# Mettl23 (Histone-arginine methyltransferase METTL23) in Mus musculus [A2AA28]

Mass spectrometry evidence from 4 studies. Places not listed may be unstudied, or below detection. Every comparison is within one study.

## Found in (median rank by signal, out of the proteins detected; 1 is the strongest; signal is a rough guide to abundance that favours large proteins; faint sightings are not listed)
- mini-oocytes: rank 3900 of 6000 (1 study)

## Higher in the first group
- oocyte-like cells (mini-oocytes) induced in culture from mouse embryonic stem cells vs fully grown oocytes collected from ovaries of mice | 8F mini-oocytes (day 21) vs in vivo fully grown oocytes | 1.8× (n=3)

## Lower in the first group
- B cells purified from lymph nodes of adult C57BL/6 mice | anti-CD40 + IL-4 (40 h) vs naive | 1.6× (n=3)
- B cells purified from lymph nodes of adult C57BL/6 mice | anti-IgM (40 h) vs naive | 3.4× (n=3)
- mouse embryonic fibroblasts and early iPSC colonies during reprogramming with Yamanaka factors | CYLD-deficient vs wild-type, day 3 of reprogramming | 2.8× (n=3)
- mouse EPP2 pancreatic cancer cells with doxycycline-induced Cas9 | Ctu1 knockout vs control, both with 50 nM rapamycin | 1.5× (n=5)